**GBP4 (Uncharacterized protein) in Sus scrofa [ENSSSCP00000007378]**

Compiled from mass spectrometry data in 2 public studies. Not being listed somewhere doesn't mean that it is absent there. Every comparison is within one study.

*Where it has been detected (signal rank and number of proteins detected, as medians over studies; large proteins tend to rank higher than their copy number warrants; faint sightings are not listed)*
* peripheral blood mononuclear cells; rank 190 of 2800 (1 study)
* right atrium; rank 2200 of 5200 (1 study)
* right ventricle; rank 2400 of 5000 (1 study)
* left atrium; rank 2500 of 5200 (1 study)
* left ventricle; rank 2500 of 5000 (1 study)